**vma-7, V-type proton ATPase subunit F in Neurospora crassa**

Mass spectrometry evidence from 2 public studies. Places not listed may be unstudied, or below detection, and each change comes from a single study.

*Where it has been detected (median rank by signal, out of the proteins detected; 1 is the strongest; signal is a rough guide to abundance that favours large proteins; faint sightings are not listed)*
cultured cells [#1500 of 3600 (1 study)]
mycelium [#2300 of 3600 (1 study)]
conidia [#2400 of 3600 (1 study)]